Macaca fascicularis EMD, Emerin [A0A2K5VSW8]

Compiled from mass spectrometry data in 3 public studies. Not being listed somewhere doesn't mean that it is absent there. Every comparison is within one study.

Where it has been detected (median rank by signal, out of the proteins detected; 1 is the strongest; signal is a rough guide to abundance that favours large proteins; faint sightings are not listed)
cerebral cortex; #1800 of 5300 (1 study)
liver; #1900 of 4300 (1 study)
spinal cord; #2200 of 5200 (1 study)

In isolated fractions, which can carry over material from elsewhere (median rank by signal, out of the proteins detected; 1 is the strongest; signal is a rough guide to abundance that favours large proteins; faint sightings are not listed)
cerebral cortex, synaptosomes; #1400 of 7900 (1 study)